**At3g10200 (Probable methyltransferase PMT6), Arabidopsis thaliana**

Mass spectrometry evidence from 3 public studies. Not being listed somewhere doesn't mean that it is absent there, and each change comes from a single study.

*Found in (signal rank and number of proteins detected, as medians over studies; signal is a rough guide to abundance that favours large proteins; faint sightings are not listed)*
• dry seed	#1800 of 2800 (1 study)
• seed	#4400 of 7800 (1 study)

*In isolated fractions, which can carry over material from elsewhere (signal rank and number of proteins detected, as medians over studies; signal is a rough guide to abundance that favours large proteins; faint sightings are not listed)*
• seed, monosomes	#1300 of 6300 (1 study)

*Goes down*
• imbibed (48 h) vs after-ripened seeds, monosomal fraction, in seeds of Arabidopsis thaliana accession Cvi-0: 2.8× (n=3)